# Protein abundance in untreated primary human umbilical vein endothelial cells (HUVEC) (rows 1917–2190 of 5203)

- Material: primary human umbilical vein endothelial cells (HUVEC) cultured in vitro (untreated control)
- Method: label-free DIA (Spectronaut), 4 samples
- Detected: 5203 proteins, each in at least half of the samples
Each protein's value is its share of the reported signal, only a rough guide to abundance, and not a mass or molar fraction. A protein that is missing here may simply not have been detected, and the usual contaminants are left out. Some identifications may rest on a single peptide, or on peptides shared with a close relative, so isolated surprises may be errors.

PPP3CA (Protein phosphatase 3 catalytic subunit alpha) [Q08209]: 55 ppm; CCAR1 (Cell division cycle and apoptosis regulator protein 1) [Q8IX12]: 55 ppm; LUC7L3 (Luc7-like protein 3) [O95232]: 55 ppm; CPD (Carboxypeptidase D) [O75976]: 55 ppm; HMGA2 (High mobility group protein HMGI-C) [P52926]: 55 ppm; SYPL1 (Synaptophysin-like protein 1) [Q16563]: 55 ppm; MRPS35 (Small ribosomal subunit protein mS35) [P82673]: 55 ppm; PFN2 (Profilin-2) [P35080]: 55 ppm; PALLD (Palladin) [Q8WX93]: 55 ppm; ATP13A1 (Endoplasmic reticulum transmembrane helix translocase) [Q9HD20]: 54 ppm; ADA (Adenosine deaminase) [P00813]: 54 ppm; GPX4 (Phospholipid hydroperoxide glutathione peroxidase GPX4) [P36969]: 54 ppm; ARFGAP2 (ADP-ribosylation factor GTPase-activating protein 2) [Q8N6H7]: 54 ppm; ANXA13 (Annexin A13) [P27216]: 54 ppm; SAMHD1 (Deoxynucleoside triphosphate triphosphohydrolase SAMHD1) [Q9Y3Z3]: 54 ppm; WDR36 (WD repeat-containing protein 36) [Q8NI36]: 54 ppm; ATP6V1G1 (V-type proton ATPase subunit G 1) [O75348]: 54 ppm; AQR (RNA helicase aquarius) [O60306]: 54 ppm; IGSF22 (Immunoglobulin superfamily member 22) [Q8N9C0]: 54 ppm; PPP2R5D (Serine/threonine-protein phosphatase 2A 56 kDa regulatory subunit delta isoform) [Q14738]: 54 ppm; HSDL2 (Hydroxysteroid dehydrogenase-like protein 2) [Q6YN16]: 54 ppm; SUCLG1 (Succinate--CoA ligase [ADP/GDP-forming] subunit alpha, mitochondrial) [P53597]: 54 ppm; CLINT1 (Clathrin interactor 1) [Q14677]: 54 ppm; SPTB (Spectrin beta chain, erythrocytic) [P11277]: 54 ppm; GMPR2 (GMP reductase 2) [Q9P2T1]: 54 ppm; CAB39 (Calcium-binding protein 39) [Q9Y376]: 54 ppm; TEX10 (Testis-expressed protein 10) [Q9NXF1]: 54 ppm; MAP2K1 (Dual specificity mitogen-activated protein kinase kinase 1) [Q02750]: 54 ppm; FNDC3A (Fibronectin type-III domain-containing protein 3A) [Q9Y2H6]: 54 ppm.
PRPSAP1 (Phosphoribosyl pyrophosphate synthase-associated protein 1) [Q14558]: 54 ppm; EPB41L2 (Band 4.1-like protein 2) [O43491]: 54 ppm; PTCD3 (Small ribosomal subunit protein mS39) [Q96EY7]: 54 ppm; SNX4 (Sorting nexin-4) [O95219]: 54 ppm; FAM162A (Protein FAM162A) [Q96A26]: 54 ppm; ZC3H14 (Zinc finger CCCH domain-containing protein 14) [Q6PJT7]: 53 ppm; ATP6V1D (V-type proton ATPase subunit D) [Q9Y5K8]: 53 ppm; MAN2A1 (Alpha-mannosidase 2) [Q16706]: 53 ppm; SLC1A4 (Neutral amino acid transporter A) [P43007]: 53 ppm; CSTF3 (Cleavage stimulation factor subunit 3) [Q12996]: 53 ppm; STRN (Striatin) [O43815]: 53 ppm; ARMCX3 (Armadillo repeat-containing X-linked protein 3) [Q9UH62]: 53 ppm; SSR3 (Translocon-associated protein subunit gamma) [Q9UNL2]: 53 ppm; PTPN12 (Tyrosine-protein phosphatase non-receptor type 12) [Q05209]: 53 ppm; TOM1 (Target of Myb1 membrane trafficking protein) [O60784]: 53 ppm; NCAPG (Condensin complex subunit 3) [Q9BPX3]: 53 ppm; ARPP19 (cAMP-regulated phosphoprotein 19) [P56211]: 53 ppm; DNAJC11 (DnaJ homolog subfamily C member 11) [Q9NVH1]: 53 ppm; UBE2V2 (Ubiquitin-conjugating enzyme E2 variant 2) [Q15819]: 53 ppm; PMPCB (Mitochondrial-processing peptidase subunit beta) [O75439]: 53 ppm; EPS15L1 (Epidermal growth factor receptor substrate 15-like 1) [Q9UBC2]: 53 ppm; MRPL15 (Large ribosomal subunit protein uL15m) [Q9P015]: 53 ppm; CAMK2D (Calcium/calmodulin-dependent protein kinase type II subunit delta) [Q13557]: 53 ppm; PAWR (PRKC apoptosis WT1 regulator protein) [Q96IZ0]: 53 ppm; RTN3 (Reticulon-3) [O95197]: 52 ppm; EXOC6B (Exocyst complex component 6B) [Q9Y2D4]: 52 ppm; ZRANB2 (Zinc finger Ran-binding domain-containing protein 2) [O95218]: 52 ppm; CPSF7 (Cleavage and polyadenylation specificity factor subunit 7) [Q8N684]: 52 ppm; DPP7 (Dipeptidyl peptidase 2) [Q9UHL4]: 52 ppm.
GIMAP1 (GTPase IMAP family member 1) [Q8WWP7]: 52 ppm; PLPBP (Pyridoxal phosphate homeostasis protein) [O94903]: 52 ppm; ARL6IP4 (ADP-ribosylation factor-like protein 6-interacting protein 4) [Q66PJ3]: 52 ppm; SELENBP1 (Methanethiol oxidase) [Q13228]: 52 ppm; NXF1 (Nuclear RNA export factor 1) [Q9UBU9]: 52 ppm; BRWD1 (Bromodomain and WD repeat-containing protein 1) [Q9NSI6]: 52 ppm; NME7 (Nucleoside diphosphate kinase homolog 7) [Q9Y5B8]: 52 ppm; HYI (Putative hydroxypyruvate isomerase) [Q5T013]: 52 ppm; MRPL38 (Large ribosomal subunit protein mL38) [Q96DV4]: 52 ppm; TIPRL (TIP41-like protein) [O75663]: 52 ppm; ZGPAT (Zinc finger CCCH-type with G patch domain-containing protein) [Q8N5A5]: 52 ppm; TUBA1C (Tubulin alpha-1C chain) [Q9BQE3]: 52 ppm; LRRC8C (Volume-regulated anion channel subunit LRRC8C) [Q8TDW0]: 52 ppm; P2RX6 (P2X purinoceptor 6) [O15547]: 52 ppm; COPS6 (COP9 signalosome complex subunit 6) [Q7L5N1]: 52 ppm; RTCA (RNA 3'-terminal phosphate cyclase) [O00442]: 52 ppm; APOL2 (Apolipoprotein L2) [Q9BQE5]: 51 ppm; IQGAP3 (Ras GTPase-activating-like protein IQGAP3) [Q86VI3]: 51 ppm; XPO7 (Exportin-7) [Q9UIA9]: 51 ppm; RANBP3 (Ran-binding protein 3) [Q9H6Z4]: 51 ppm; TM9SF2 (Transmembrane 9 superfamily member 2) [Q99805]: 51 ppm; ANKRD50 (Ankyrin repeat domain-containing protein 50) [Q9ULJ7]: 51 ppm; NUP85 (Nuclear pore complex protein Nup85) [Q9BW27]: 51 ppm; EIF1AX (Eukaryotic translation initiation factor 1A, X-chromosomal) [P47813]: 51 ppm; RDH11 (Retinol dehydrogenase 11) [Q8TC12]: 51 ppm; PSMD9 (26S proteasome non-ATPase regulatory subunit 9) [O00233]: 51 ppm; TBL2 (Transducin beta-like protein 2) [Q9Y4P3]: 51 ppm; MYO1E (Unconventional myosin-Ie) [Q12965]: 51 ppm; TSR1 (Pre-rRNA-processing protein TSR1 homolog) [Q2NL82]: 51 ppm.
ERGIC3 (Endoplasmic reticulum-Golgi intermediate compartment protein 3) [Q9Y282]: 51 ppm; CNIH4 (Protein cornichon homolog 4) [Q9P003]: 51 ppm; WDFY1 (WD repeat and FYVE domain-containing protein 1) [Q8IWB7]: 51 ppm; VPS33A (Vacuolar protein sorting-associated protein 33A) [Q96AX1]: 51 ppm; ACSL4 (Long-chain-fatty-acid--CoA ligase 4) [O60488]: 51 ppm; NAA25 (N-alpha-acetyltransferase 25, NatB auxiliary subunit) [Q14CX7]: 51 ppm; CMAS (N-acylneuraminate cytidylyltransferase) [Q8NFW8]: 51 ppm; FNTA (Protein farnesyltransferase/geranylgeranyltransferase type-1 subunit alpha) [P49354]: 51 ppm; TMEM63B (Mechanosensitive cation channel TMEM63B) [Q5T3F8]: 51 ppm; DAP3 (Small ribosomal subunit protein mS29) [P51398]: 51 ppm; TMED4 (Transmembrane emp24 domain-containing protein 4) [Q7Z7H5]: 50 ppm; SLFN5 (Schlafen family member 5) [Q08AF3]: 50 ppm; MYO9B (Unconventional myosin-IXb) [Q13459]: 50 ppm; PKN1 (Serine/threonine-protein kinase N1) [Q16512]: 50 ppm; TYMS (Thymidylate synthase) [P04818]: 50 ppm; MCCC1 (Methylcrotonoyl-CoA carboxylase subunit alpha, mitochondrial) [Q96RQ3]: 50 ppm; PARP14 (Protein mono-ADP-ribosyltransferase PARP14) [Q460N5]: 50 ppm; NDUFB11 (NADH dehydrogenase [ubiquinone] 1 beta subcomplex subunit 11, mitochondrial) [Q9NX14]: 50 ppm; PPP4R1 (Serine/threonine-protein phosphatase 4 regulatory subunit 1) [Q8TF05]: 50 ppm; FKBP9 (Peptidyl-prolyl cis-trans isomerase FKBP9) [O95302]: 50 ppm; CTNNBL1 (Beta-catenin-like protein 1) [Q8WYA6]: 50 ppm; EXOC8 (Exocyst complex component 8) [Q8IYI6]: 50 ppm; NPM3 (Nucleoplasmin-3) [O75607]: 50 ppm; TBL3 (Transducin beta-like protein 3) [Q12788]: 50 ppm; WDR82 (WD repeat-containing protein 82) [Q6UXN9]: 50 ppm; SPAG9 (C-Jun-amino-terminal kinase-interacting protein 4) [O60271]: 50 ppm; REEP5 (Receptor expression-enhancing protein 5) [Q00765]: 50 ppm; UTP20 (Small subunit processome component 20 homolog) [O75691]: 50 ppm; MOV10 (Helicase MOV-10) [Q9HCE1]: 50 ppm.
LAMA4 (Laminin subunit alpha-4) [Q16363]: 50 ppm; HEXIM1 (Protein HEXIM1) [O94992]: 50 ppm; CAVIN3 (Caveolae-associated protein 3) [Q969G5]: 50 ppm; ESYT2 (Extended synaptotagmin-2) [A0FGR8]: 50 ppm; SDAD1 (Protein SDA1 homolog) [Q9NVU7]: 50 ppm; USP39 (Ubiquitin carboxyl-terminal hydrolase 39) [Q53GS9]: 49 ppm; MPRIP (Myosin phosphatase Rho-interacting protein) [Q6WCQ1]: 49 ppm; CCT6B (T-complex protein 1 subunit zeta-2) [Q92526]: 49 ppm; MRPL19 (Large ribosomal subunit protein bL19m) [P49406]: 49 ppm; GOLGA2 (Golgin subfamily A member 2) [Q08379]: 49 ppm; MRPL9 (Large ribosomal subunit protein bL9m) [Q9BYD2]: 49 ppm; RRAGC (Ras-related GTP-binding protein C) [Q9HB90]: 49 ppm; NOVA2 (RNA-binding protein Nova-2) [Q9UNW9]: 49 ppm; BID (BH3-interacting domain death agonist) [P55957]: 49 ppm; DHX38 (Pre-mRNA-splicing factor ATP-dependent RNA helicase PRP16) [Q92620]: 49 ppm; TRIP10 (Cdc42-interacting protein 4) [Q15642]: 49 ppm; NPC1 (NPC intracellular cholesterol transporter 1) [O15118]: 49 ppm; ARHGEF7 (Rho guanine nucleotide exchange factor 7) [Q14155]: 49 ppm; RRM2 (Ribonucleoside-diphosphate reductase subunit M2) [P31350]: 49 ppm; PNPLA6 (Patatin-like phospholipase domain-containing protein 6) [Q8IY17]: 49 ppm; PES1 (Pescadillo homolog) [O00541]: 49 ppm; TBK1 (Serine/threonine-protein kinase TBK1) [Q9UHD2]: 49 ppm; POLDIP2 (Polymerase delta-interacting protein 2) [Q9Y2S7]: 49 ppm; PIN4 (Peptidyl-prolyl cis-trans isomerase NIMA-interacting 4) [Q9Y237]: 49 ppm; SIPA1 (Signal-induced proliferation-associated protein 1) [Q96FS4]: 49 ppm; HIBCH (3-hydroxyisobutyryl-CoA hydrolase, mitochondrial) [Q6NVY1]: 49 ppm; TUBGCP2 (Gamma-tubulin complex component 2) [Q9BSJ2]: 49 ppm; PHACTR2 (Phosphatase and actin regulator 2) [O75167]: 49 ppm; ST7 (Suppressor of tumorigenicity 7 protein) [Q9NRC1]: 49 ppm.
GGCT (Gamma-glutamylcyclotransferase) [O75223]: 49 ppm; PIGK (GPI-anchor transamidase) [Q92643]: 49 ppm; PAIP1 (Polyadenylate-binding protein-interacting protein 1) [Q9H074]: 49 ppm; YME1L1 (ATP-dependent zinc metalloprotease YME1L1) [Q96TA2]: 49 ppm; CDH5 (Cadherin-5) [P33151]: 49 ppm; ANP32E (Acidic leucine-rich nuclear phosphoprotein 32 family member E) [Q9BTT0]: 48 ppm; DNAAF5 (Dynein axonemal assembly factor 5) [Q86Y56]: 48 ppm; CLTB (Clathrin light chain B) [P09497]: 48 ppm; CPPED1 (Serine/threonine-protein phosphatase CPPED1) [Q9BRF8]: 48 ppm; NLN (Neurolysin, mitochondrial) [Q9BYT8]: 48 ppm; DRG2 (Developmentally-regulated GTP-binding protein 2) [P55039]: 48 ppm; PDXDC1 (Pyridoxal-dependent decarboxylase domain-containing protein 1) [Q6P996]: 48 ppm; HAGH (Hydroxyacylglutathione hydrolase, mitochondrial) [Q16775]: 48 ppm; LSS (Lanosterol synthase) [P48449]: 48 ppm; Q6ZSR9 (Uncharacterized protein FLJ45252): 48 ppm; MYADM (Myeloid-associated differentiation marker) [Q96S97]: 48 ppm; FADD (FAS-associated death domain protein) [Q13158]: 48 ppm; PGM1 (Phosphoglucomutase-1) [P36871]: 48 ppm; SUPT6H (Transcription elongation factor SPT6) [Q7KZ85]: 48 ppm; GBP2 (Guanylate-binding protein 2) [P32456]: 48 ppm; GAR1 (H/ACA ribonucleoprotein complex subunit 1) [Q9NY12]: 48 ppm; MRPL16 (Large ribosomal subunit protein uL16m) [Q9NX20]: 48 ppm; LRRFIP1 (Leucine-rich repeat flightless-interacting protein 1) [Q32MZ4]: 48 ppm; RPL36A (Large ribosomal subunit protein eL42) [P83881]: 48 ppm; SCPEP1 (Retinoid-inducible serine carboxypeptidase) [Q9HB40]: 48 ppm; FABP4 (Fatty acid-binding protein, adipocyte) [P15090]: 48 ppm; SF3A2 (Splicing factor 3A subunit 2) [Q15428]: 48 ppm; GIGYF2 (GRB10-interacting GYF protein 2) [Q6Y7W6]: 48 ppm; LYPLAL1 (Lysophospholipase-like protein 1) [Q5VWZ2]: 48 ppm.
ENAH (Protein enabled homolog) [Q8N8S7]: 48 ppm; WASHC2C (WASH complex subunit 2C) [Q9Y4E1]: 48 ppm; FOCAD (Focadhesin) [Q5VW36]: 48 ppm; RHEB (GTP-binding protein Rheb) [Q15382]: 48 ppm; ME1 (NADP-dependent malic enzyme) [P48163]: 48 ppm; HTATSF1 (17S U2 SnRNP complex component HTATSF1) [O43719]: 48 ppm; SORCS3 (VPS10 domain-containing receptor SorCS3) [Q9UPU3]: 48 ppm; KIFBP (KIF-binding protein) [Q96EK5]: 48 ppm; PKN2 (Serine/threonine-protein kinase N2) [Q16513]: 47 ppm; DDB2 (DNA damage-binding protein 2) [Q92466]: 47 ppm; COMMD2 (COMM domain-containing protein 2) [Q86X83]: 47 ppm; SORBS3 (Vinexin) [O60504]: 47 ppm; CD2AP (CD2-associated protein) [Q9Y5K6]: 47 ppm; BIN1 (Myc box-dependent-interacting protein 1) [O00499]: 47 ppm; TMED5 (Transmembrane emp24 domain-containing protein 5) [Q9Y3A6]: 47 ppm; PCYT1A (Choline-phosphate cytidylyltransferase A) [P49585]: 47 ppm; ITSN1 (Intersectin-1) [Q15811]: 47 ppm; PKD1 (Polycystin-1) [P98161]: 47 ppm; DNAJB1 (DnaJ homolog subfamily B member 1) [P25685]: 47 ppm; DPP9 (Dipeptidyl peptidase 9) [Q86TI2]: 47 ppm; TRIM32 (E3 ubiquitin-protein ligase TRIM32) [Q13049]: 47 ppm; SLC25A1 (Tricarboxylate transport protein, mitochondrial) [P53007]: 47 ppm; ABR (Active breakpoint cluster region-related protein) [Q12979]: 47 ppm; CYC1 (Cytochrome c1, heme protein, mitochondrial) [P08574]: 47 ppm; EIF2B1 (Translation initiation factor eIF2B subunit alpha) [Q14232]: 46 ppm; EPS15 (Epidermal growth factor receptor substrate 15) [P42566]: 46 ppm; SELENON (Selenoprotein N) [Q9NZV5]: 46 ppm; IVD (Isovaleryl-CoA dehydrogenase, mitochondrial) [P26440]: 46 ppm; PDE12 (2',5'-phosphodiesterase 12) [Q6L8Q7]: 46 ppm.
HK2 (Hexokinase-2) [P52789]: 46 ppm; SLC25A10 (Mitochondrial dicarboxylate carrier) [Q9UBX3]: 46 ppm; EIF2B2 (Translation initiation factor eIF2B subunit beta) [P49770]: 46 ppm; GMPPA (Mannose-1-phosphate guanylyltransferase regulatory subunit alpha) [Q96IJ6]: 46 ppm; DIS3 (Exosome complex exonuclease RRP44) [Q9Y2L1]: 46 ppm; ATG4B (Cysteine protease ATG4B) [Q9Y4P1]: 46 ppm; SMARCA4 (SWI/SNF-related matrix-associated actin-dependent regulator of chromatin subfamily A member 4) [P51532]: 46 ppm; JAK1 (Tyrosine-protein kinase JAK1) [P23458]: 46 ppm; YAP1 (Transcriptional coactivator YAP1) [P46937]: 46 ppm; NDUFAF4 (NADH dehydrogenase [ubiquinone] 1 alpha subcomplex assembly factor 4) [Q9P032]: 46 ppm; EIF4EBP1 (Eukaryotic translation initiation factor 4E-binding protein 1) [Q13541]: 46 ppm; AKR1C1 (Aldo-keto reductase family 1 member C1) [Q04828]: 46 ppm; PTK7 (Inactive tyrosine-protein kinase 7) [Q13308]: 46 ppm; ACP2 (Lysosomal acid phosphatase) [P11117]: 46 ppm; POLDIP3 (Polymerase delta-interacting protein 3) [Q9BY77]: 46 ppm; LAMTOR5 (Ragulator complex protein LAMTOR5) [O43504]: 46 ppm; POFUT1 (GDP-fucose protein O-fucosyltransferase 1) [Q9H488]: 46 ppm; MKI67 (Proliferation marker protein Ki-67) [P46013]: 46 ppm; SUN1 (SUN domain-containing protein 1) [O94901]: 46 ppm; MRE11 (Double-strand break repair protein MRE11) [P49959]: 46 ppm; OCIAD1 (OCIA domain-containing protein 1) [Q9NX40]: 46 ppm; UBE2D2 (Ubiquitin-conjugating enzyme E2 D2) [P62837]: 46 ppm; CTNNA2 (Catenin alpha-2) [P26232]: 46 ppm; VPS16 (Vacuolar protein sorting-associated protein 16 homolog) [Q9H269]: 45 ppm; NEK9 (Serine/threonine-protein kinase Nek9) [Q8TD19]: 45 ppm; UCHL5 (Ubiquitin carboxyl-terminal hydrolase isozyme L5) [Q9Y5K5]: 45 ppm; CD81 (CD81 antigen) [P60033]: 45 ppm; LGALS9 (Galectin-9) [O00182]: 45 ppm; MAP7D1 (MAP7 domain-containing protein 1) [Q3KQU3]: 45 ppm.
TSHZ1 (Teashirt homolog 1) [Q6ZSZ6]: 45 ppm; FRMD8 (FERM domain-containing protein 8) [Q9BZ67]: 45 ppm; POGLUT2 (Protein O-glucosyltransferase 2) [Q6UW63]: 45 ppm; BCAR1 (Breast cancer anti-estrogen resistance protein 1) [P56945]: 45 ppm; DHRS7 (Dehydrogenase/reductase SDR family member 7) [Q9Y394]: 45 ppm; GALNT7 (N-acetylgalactosaminyltransferase 7) [Q86SF2]: 45 ppm; GIPC1 (PDZ domain-containing protein GIPC1) [O14908]: 45 ppm; SELENOF (Selenoprotein F) [O60613]: 45 ppm; SF3B4 (Splicing factor 3B subunit 4) [Q15427]: 45 ppm; MTOR (Serine/threonine-protein kinase mTOR) [P42345]: 45 ppm; UBE2M (NEDD8-conjugating enzyme Ubc12) [P61081]: 45 ppm; GPAA1 (GPI-anchor transamidase component GPAA1) [O43292]: 45 ppm; OSBP (Oxysterol-binding protein 1) [P22059]: 45 ppm; NOL9 (Polynucleotide 5'-hydroxyl-kinase NOL9) [Q5SY16]: 45 ppm; CARHSP1 (Calcium-regulated heat-stable protein 1) [Q9Y2V2]: 45 ppm; SKIC2 (Superkiller complex protein 2) [Q15477]: 45 ppm; FRYL (Protein furry homolog-like) [O94915]: 45 ppm; ZW10 (Centromere/kinetochore protein zw10 homolog) [O43264]: 45 ppm; MYEF2 (Myelin expression factor 2) [Q9P2K5]: 45 ppm; COL18A1 (Collagen alpha-1(XVIII) chain) [P39060]: 45 ppm; NUP188 (Nucleoporin NUP188) [Q5SRE5]: 45 ppm; NDRG1 (Protein NDRG1) [Q92597]: 44 ppm; PI4KB (Phosphatidylinositol 4-kinase beta) [Q9UBF8]: 44 ppm; RAE1 (mRNA export factor RAE1) [P78406]: 44 ppm; CBX5 (Chromobox protein homolog 5) [P45973]: 44 ppm; SLIRP (SRA stem-loop-interacting RNA-binding protein, mitochondrial) [Q9GZT3]: 44 ppm; ZNF248 (Zinc finger protein 248) [Q8NDW4]: 44 ppm; TOLLIP (Toll-interacting protein) [Q9H0E2]: 44 ppm; RAB18 (Ras-related protein Rab-18) [Q9NP72]: 44 ppm.
NDUFB6 (NADH dehydrogenase [ubiquinone] 1 beta subcomplex subunit 6) [O95139]: 44 ppm; SRSF11 (Serine/arginine-rich splicing factor 11) [Q05519]: 44 ppm; LGALS8 (Galectin-8) [O00214]: 44 ppm; GNAQ (Guanine nucleotide-binding protein G(q) subunit alpha) [P50148]: 44 ppm; ELP1 (Elongator complex protein 1) [O95163]: 44 ppm; KIF2A (Kinesin-like protein KIF2A) [O00139]: 44 ppm; DHX29 (ATP-dependent RNA helicase DHX29) [Q7Z478]: 44 ppm; RETSAT (All-trans-retinol 13,14-reductase) [Q6NUM9]: 44 ppm; TXLNA (Alpha-taxilin) [P40222]: 44 ppm; WDR77 (Methylosome protein WDR77) [Q9BQA1]: 44 ppm; SPECC1L (Cytospin-A) [Q69YQ0]: 44 ppm; TMX1 (Thioredoxin-related transmembrane protein 1) [Q9H3N1]: 44 ppm; AHCYL2 (Adenosylhomocysteinase 3) [Q96HN2]: 44 ppm.